== APZ42_015884, Bleomycin hydrolase, Daphnia magna [A0A0P5X8K8] ==

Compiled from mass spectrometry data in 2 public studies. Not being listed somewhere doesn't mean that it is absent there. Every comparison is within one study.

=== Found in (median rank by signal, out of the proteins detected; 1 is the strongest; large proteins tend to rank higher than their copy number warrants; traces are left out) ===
  gut | no. 1000 of 5000 (1 study)
  whole organism | no. 990 of 2300 (1 study)
  whole body | no. 1600 of 4400 (1 study)